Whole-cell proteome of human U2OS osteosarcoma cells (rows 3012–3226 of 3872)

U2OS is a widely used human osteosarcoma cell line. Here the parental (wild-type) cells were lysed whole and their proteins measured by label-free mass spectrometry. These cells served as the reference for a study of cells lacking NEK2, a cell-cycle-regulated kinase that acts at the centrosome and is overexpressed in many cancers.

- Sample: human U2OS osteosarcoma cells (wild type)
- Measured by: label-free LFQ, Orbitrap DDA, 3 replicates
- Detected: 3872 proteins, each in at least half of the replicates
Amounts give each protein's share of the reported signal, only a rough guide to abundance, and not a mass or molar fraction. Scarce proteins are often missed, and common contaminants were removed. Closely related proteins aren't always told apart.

symbol	accession	description	amount (ppm)	seen in
PRAME	P78395	Melanoma antigen preferentially expressed in tumors	26	3/3
TRMT2A	Q8IZ69	tRNA (uracil-5-)-methyltransferase homolog A	26	3/3
RPTOR	Q8N122	Regulatory-associated protein of mTOR	26	3/3
HTRA2	O43464	Serine protease HTRA2, mitochondrial	26	3/3
TUBGCP4	Q9UGJ1	Gamma-tubulin complex component 4	26	3/3
COQ9	O75208	Ubiquinone biosynthesis protein COQ9, mitochondrial	26	3/3
HPCAL1	P37235	Hippocalcin-like protein 1	26	3/3
RPL26L1	Q9UNX3	Ribosomal protein uL24-like	26	3/3
AURKB	Q96GD4	Aurora kinase B	26	3/3
PWP1	Q13610	Periodic tryptophan protein 1 homolog	26	3/3
NOP14	P78316	Nucleolar protein 14	26	3/3
RTCA	O00442	RNA 3'-terminal phosphate cyclase	26	3/3
FNBP4	Q8N3X1	Formin-binding protein 4	26	3/3
YIF1A	O95070	Protein YIF1A	26	3/3
RNF7	Q9UBF6	RING-box protein 2	26	3/3
AAR2	Q9Y312	Protein AAR2 homolog	26	3/3
TFIP11	Q9UBB9	Tuftelin-interacting protein 11	26	3/3
RFC1	P35251	Replication factor C subunit 1	26	3/3
GATAD2A	Q86YP4	Transcriptional repressor p66-alpha	26	3/3
RRP8	O43159	Ribosomal RNA-processing protein 8	26	3/3
TRMT6	Q9UJA5	tRNA (adenine(58)-N(1))-methyltransferase non-catalytic subunit TRM6	26	3/3
UPF2	Q9HAU5	Regulator of nonsense transcripts 2	26	3/3
GSDME	O60443	Gasdermin-E	26	3/3
TMX3	Q96JJ7	Protein disulfide-isomerase TMX3	26	3/3
RCOR1	Q9UKL0	REST corepressor 1	26	3/3
LAMTOR2	Q9Y2Q5	Ragulator complex protein LAMTOR2	26	3/3
PPP6R1	Q9UPN7	Serine/threonine-protein phosphatase 6 regulatory subunit 1	26	3/3
CHM	P24386	Rab proteins geranylgeranyltransferase component A 1	26	3/3
SEC24D	O94855	Protein transport protein Sec24D	26	3/3
PRPF38B	Q5VTL8	Pre-mRNA-splicing factor 38B	26	3/3
CCS	O14618	Copper chaperone for superoxide dismutase	26	3/3
ARHGEF2	Q92974	Rho guanine nucleotide exchange factor 2	26	3/3
PEX3	P56589	Peroxisomal biogenesis factor 3	25	3/3
MYOF	Q9NZM1	Myoferlin	25	3/3
TIMM29	Q9BSF4	Mitochondrial import inner membrane translocase subunit Tim29	25	3/3
THOC5	Q13769	THO complex subunit 5	25	3/3
VPS35L	Q7Z3J2	VPS35 endosomal protein-sorting factor-like	25	3/3
UTP25	Q68CQ4	U3 small nucleolar RNA-associated protein 25 homolog	25	3/3
MSTO1	Q9BUK6	Protein misato homolog 1	25	3/3
C5orf22	Q49AR2	UPF0489 protein C5orf22	25	3/3
RPS6KA3	P51812	Ribosomal protein S6 kinase alpha-3	25	3/3
NUP35	Q8NFH5	Nucleoporin NUP35	25	3/3
NXN	Q6DKJ4	Nucleoredoxin	25	3/3
RAD21	O60216	Double-strand-break repair protein rad21 homolog	25	3/3
SMARCAD1	Q9H4L7	SWI/SNF-related matrix-associated actin-dependent regulator of chromatin subfamily A containing DEAD/H box 1	25	3/3
VARS2	Q5ST30	Valine--tRNA ligase, mitochondrial	25	3/3
HARS2	P49590	Histidine--tRNA ligase, mitochondrial	25	3/3
SH3GL1	Q99961	Endophilin-A2	25	3/3
ATG5	Q9H1Y0	Autophagy protein 5	25	3/3
RSRC2	Q7L4I2	Arginine/serine-rich coiled-coil protein 2	25	3/3
NEK7/NEK6	Q8TDX7	Serine/threonine-protein kinase Nek7	25	3/3
DTX3L	Q8TDB6	E3 ubiquitin-protein ligase DTX3L	25	3/3
KIN	O60870	DNA/RNA-binding protein KIN17	25	3/3
RPE/RPEL1	Q96AT9	Ribulose-phosphate 3-epimerase	25	3/3
SPAG7	O75391	Sperm-associated antigen 7	25	3/3
WDR33	Q9C0J8	pre-mRNA 3' end processing protein WDR33	25	3/3
MRPL20	Q9BYC9	Large ribosomal subunit protein bL20m	25	3/3
GLB1	P16278	Beta-galactosidase	25	3/3
KIF1A	Q12756	Kinesin-like protein KIF1A	25	3/3
HEXB	P07686	Beta-hexosaminidase subunit beta	25	3/3
ZNF512	Q96ME7	Zinc finger protein 512	25	3/3
ZMYM4	Q5VZL5	Zinc finger MYM-type protein 4	25	3/3
PTBP2	Q9UKA9	Polypyrimidine tract-binding protein 2	25	3/3
SPECC1L	Q69YQ0	Cytospin-A	25	3/3
YTHDC1	Q96MU7	YTH domain-containing protein 1	25	3/3
UXT	Q9UBK9	Protein UXT	25	3/3
EHBP1L1	Q8N3D4	EH domain-binding protein 1-like protein 1	25	3/3
YY1/YY2	P25490	Transcriptional repressor protein YY1	25	3/3
UBE2G2	P60604	Ubiquitin-conjugating enzyme E2 G2	25	3/3
PPP3CB	P16298	Serine/threonine-protein phosphatase 2B catalytic subunit beta isoform	25	3/3
HIF1AN	Q9NWT6	Hypoxia-inducible factor 1-alpha inhibitor	25	3/3
TIMM21	Q9BVV7	Mitochondrial import inner membrane translocase subunit Tim21	25	3/3
VPS26C	O14972	Vacuolar protein sorting-associated protein 26C	25	3/3
FXR2	P51116	RNA-binding protein FXR2	25	3/3
VPS26B	Q4G0F5	Vacuolar protein sorting-associated protein 26B	25	3/3
TPRKB	Q9Y3C4	EKC/KEOPS complex subunit TPRKB	25	3/3
LSM14A	Q8ND56	Protein LSM14 homolog A	25	3/3
TBC1D5	Q92609	TBC1 domain family member 5	25	3/3
BARGIN/SH3BP1	Q6ZT62	Bargin	24	3/3
CYB5R1	Q9UHQ9	NADH-cytochrome b5 reductase 1	24	3/3
TAB1	Q15750	TGF-beta-activated kinase 1 and MAP3K7-binding protein 1	24	3/3
ENO3	P13929	Beta-enolase	24	3/3
SRA1	Q9HD15	Steroid receptor RNA activator 1	24	3/3
STX6	O43752	Syntaxin-6	24	3/3
NUDT2	P50583	Bis(5'-nucleosyl)-tetraphosphatase [asymmetrical]	24	3/3
CCNH	P51946	Cyclin-H	24	3/3
STAT6	P42226	Signal transducer and activator of transcription 6	24	3/3
FAM210A	Q96ND0	Protein FAM210A	24	3/3
ZFYVE19	Q96K21	Abscission/NoCut checkpoint regulator	24	3/3
PHIP	Q8WWQ0	PH-interacting protein	24	3/3
WDR55	Q9H6Y2	WD repeat-containing protein 55	24	3/3
MFN2	O95140	Mitofusin-2	24	3/3
TAB2	Q9NYJ8	TGF-beta-activated kinase 1 and MAP3K7-binding protein 2	24	3/3
CHMP6	Q96FZ7	Charged multivesicular body protein 6	24	3/3
RBM28	Q9NW13	RNA-binding protein 28	24	3/3
CD109	Q6YHK3	CD109 antigen	24	3/3
NOP16	Q9Y3C1	Nucleolar protein 16	24	3/3
URI1	O94763	Unconventional prefoldin RPB5 interactor 1	24	3/3
NUMB	P49757	Protein numb homolog	24	3/3
NOP10	Q9NPE3	H/ACA ribonucleoprotein complex subunit 3	24	3/3
SEC24A	O95486	Protein transport protein Sec24A	24	3/3
HIKESHI	Q53FT3	Protein Hikeshi	24	2/3
HUS1	O60921	Checkpoint protein HUS1	24	3/3
MRPS21	P82921	Small ribosomal subunit protein bS21m	24	3/3
LMF2	Q9BU23	Lipase maturation factor 2	24	3/3
L3HYPDH	Q96EM0	Trans-3-hydroxy-L-proline dehydratase	24	3/3
PARP10	Q53GL7	Protein mono-ADP-ribosyltransferase PARP10	24	3/3
CDC45	O75419	Cell division control protein 45 homolog	24	3/3
CRK	P46108	Adapter molecule crk	24	3/3
GBE1	Q04446	1,4-alpha-glucan-branching enzyme	24	3/3
APOOL	Q6UXV4	MICOS complex subunit MIC27	24	3/3
LZTFL1	Q9NQ48	Leucine zipper transcription factor-like protein 1	24	3/3
PTBP3	O95758	Polypyrimidine tract-binding protein 3	24	3/3
SMARCA1	P28370	SWI/SNF-related matrix-associated actin-dependent regulator of chromatin subfamily A member 1	24	3/3
SPIN1	Q9Y657	Spindlin-1	24	3/3
MCCC1	Q96RQ3	Methylcrotonoyl-CoA carboxylase subunit alpha, mitochondrial	24	3/3
BICD2	Q8TD16	Protein bicaudal D homolog 2	24	3/3
ARFGEF1	Q9Y6D6	Brefeldin A-inhibited guanine nucleotide-exchange protein 1	24	3/3
ANKHD1	Q8IWZ3	Ankyrin repeat and KH domain-containing protein 1	24	3/3
THYN1	Q9P016	Thymocyte nuclear protein 1	24	2/3
POLA1	P09884	DNA polymerase alpha catalytic subunit	24	3/3
EXOC3	O60645	Exocyst complex component 3	24	3/3
SLC25A12	O75746	Electrogenic aspartate/glutamate antiporter SLC25A12, mitochondrial	24	3/3
NDUFS8	O00217	NADH dehydrogenase [ubiquinone] iron-sulfur protein 8, mitochondrial	24	3/3
OTULIN	Q96BN8	Ubiquitin thioesterase otulin	24	3/3
METTL14	Q9HCE5	N(6)-adenosine-methyltransferase non-catalytic subunit METTL14	24	3/3
KIF3A	Q9Y496	Kinesin-like protein KIF3A	24	3/3
CORO1A	P31146	Coronin-1A	24	3/3
WTAP	Q15007	Pre-mRNA-splicing regulator WTAP	24	3/3
ABRAXAS2	Q15018	BRISC complex subunit Abraxas 2	24	3/3
WDR4	P57081	tRNA (guanine-N(7)-)-methyltransferase non-catalytic subunit WDR4	24	3/3
CENPF	P49454	Centromere protein F	24	3/3
PAK4	O96013	Serine/threonine-protein kinase PAK 4	24	3/3
ECE1	P42892	Endothelin-converting enzyme 1	24	3/3
RBM26	Q5T8P6	RNA-binding protein 26	24	3/3
KIF22	Q14807	Kinesin-like protein KIF22	24	3/3
RPS6KB1	P23443	Ribosomal protein S6 kinase beta-1	24	3/3
PHF5A	Q7RTV0	PHD finger-like domain-containing protein 5A	24	3/3
MIOS	Q9NXC5	GATOR2 complex protein MIOS	24	3/3
ZFP91	Q96JP5	E3 ubiquitin-protein ligase ZFP91	23	3/3
ZC3H18	Q86VM9	Zinc finger CCCH domain-containing protein 18	23	3/3
GTPBP10	A4D1E9	GTP-binding protein 10	23	3/3
DNAJB12	Q9NXW2	DnaJ homolog subfamily B member 12	23	3/3
SNIP1	Q8TAD8	Smad nuclear-interacting protein 1	23	3/3
MED23	Q9ULK4	Mediator of RNA polymerase II transcription subunit 23	23	3/3
NUSAP1	Q9BXS6	Nucleolar and spindle-associated protein 1	23	3/3
CCDC25	Q86WR0	Coiled-coil domain-containing protein 25	23	3/3
COX15	Q7KZN9	Heme A synthase COX15	23	3/3
COL4A2	P08572	Collagen alpha-2(IV) chain	23	3/3
WAPL	Q7Z5K2	Wings apart-like protein homolog	23	3/3
HERC2	O95714	E3 ubiquitin-protein ligase HERC2	23	3/3
SSH3	Q8TE77	Protein phosphatase Slingshot homolog 3	23	3/3
FIBP	O43427	Acidic fibroblast growth factor intracellular-binding protein	23	3/3
ATXN2	Q99700	Ataxin-2	23	3/3
KIF21A	Q7Z4S6	Kinesin-like protein KIF21A	23	3/3
EGLN1	Q9GZT9	Egl nine homolog 1	23	3/3
SLC5A6	Q9Y289	Sodium-dependent multivitamin transporter	23	3/3
RIF1	Q5UIP0	Telomere-associated protein RIF1	23	3/3
ZNF598	Q86UK7	E3 ubiquitin-protein ligase ZNF598	23	3/3
NACC1	Q96RE7	Nucleus accumbens-associated protein 1	23	3/3
CDK12	Q9NYV4	Cyclin-dependent kinase 12	23	2/3
NSUN6	Q8TEA1	tRNA (cytosine(72)-C(5))-methyltransferase NSUN6	23	3/3
KDM3B	Q7LBC6	Lysine-specific demethylase 3B	23	3/3
DCBLD2	Q96PD2	Discoidin, CUB and LCCL domain-containing protein 2	23	3/3
IKBKB	O14920	Inhibitor of nuclear factor kappa-B kinase subunit beta	23	3/3
DUS2	Q9NX74	tRNA-dihydrouridine(20) synthase [NAD(P)+]-like	23	3/3
STK3	Q13188	Serine/threonine-protein kinase 3	23	3/3
LYAR	Q9NX58	Cell growth-regulating nucleolar protein	23	3/3
MKI67	P46013	Proliferation marker protein Ki-67	23	3/3
CHAC2	Q8WUX2	Glutathione-specific gamma-glutamylcyclotransferase 2	23	3/3
RNASEH2A	O75792	Ribonuclease H2 subunit A	23	3/3
SIPA1L1	O43166	Signal-induced proliferation-associated 1-like protein 1	23	3/3
RSF1	Q96T23	Remodeling and spacing factor 1	23	3/3
BRD2	P25440	Bromodomain-containing protein 2	23	3/3
TMUB1	Q9BVT8	Transmembrane and ubiquitin-like domain-containing protein 1	23	3/3
IBA57	Q5T440	Iron-sulfur cluster assembly factor IBA57, mitochondrial	23	3/3
LSG1	Q9H089	Large subunit GTPase 1 homolog	23	3/3
THOC6	Q86W42	THO complex subunit 6	23	3/3
TRIP11	Q15643	Thyroid receptor-interacting protein 11	23	3/3
CORO7	P57737	Coronin-7	23	3/3
HIP1	O00291	Huntingtin-interacting protein 1	23	3/3
PIK3C2A	O00443	Phosphatidylinositol 4-phosphate 3-kinase C2 domain-containing subunit alpha	23	3/3
SUPV3L1	Q8IYB8	ATP-dependent RNA helicase SUPV3L1, mitochondrial	23	3/3
ATXN3	P54252	Ataxin-3	23	3/3
ARAP1	Q96P48	Arf-GAP with Rho-GAP domain, ANK repeat and PH domain-containing protein 1	23	3/3
COPRS	Q9NQ92	Coordinator of PRMT5 and differentiation stimulator	23	3/3
NAA20	P61599	N-alpha-acetyltransferase 20	23	3/3
AARS2	Q5JTZ9	Alanine--tRNA ligase, mitochondrial	22	3/3
PHLDB2	Q86SQ0	Pleckstrin homology-like domain family B member 2	22	3/3
FBXO7	Q9Y3I1	F-box only protein 7	22	3/3
CNOT10	Q9H9A5	CCR4-NOT transcription complex subunit 10	22	3/3
MAP3K4	Q9Y6R4	Mitogen-activated protein kinase kinase kinase 4	22	3/3
RBM7	Q9Y580	RNA-binding protein 7	22	3/3
HMGCL	P35914	Hydroxymethylglutaryl-CoA lyase, mitochondrial	22	3/3
ITPK1	Q13572	Inositol-tetrakisphosphate 1-kinase	22	3/3
USP1	O94782	Ubiquitin carboxyl-terminal hydrolase 1	22	3/3
PPP1R9B	Q96SB3	Neurabin-2	22	3/3
AKTIP	Q9H8T0	AKT-interacting protein	22	3/3
ACAA1	P09110	3-ketoacyl-CoA thiolase, peroxisomal	22	3/3
CDC73	Q6P1J9	Parafibromin	22	3/3
CADM1	Q9BY67	Cell adhesion molecule 1	22	3/3
AKAP8	O43823	A-kinase anchor protein 8	22	3/3
ARMC6	Q6NXE6	Armadillo repeat-containing protein 6	22	3/3
DHODH	Q02127	Dihydroorotate dehydrogenase (quinone), mitochondrial	22	3/3
GINS1	Q14691	DNA replication complex GINS protein PSF1	22	3/3
GAK	O14976	Cyclin-G-associated kinase	22	3/3
CUSTOS	Q96C57	Protein CUSTOS	22	3/3
TMEM126A	Q9H061	Transmembrane protein 126A	22	3/3
STK38	Q15208	Serine/threonine-protein kinase 38	22	3/3
CDK5	Q00535	Cyclin-dependent kinase 5	22	3/3
NMT2	O60551	Glycylpeptide N-tetradecanoyltransferase 2	22	3/3
ADAM10	O14672	Disintegrin and metalloproteinase domain-containing protein 10	22	3/3
MRPS6	P82932	Small ribosomal subunit protein bS6m	22	3/3
DDI2	Q5TDH0	Protein DDI1 homolog 2	22	3/3
PEX5	P50542	Peroxisomal targeting signal 1 receptor	22	3/3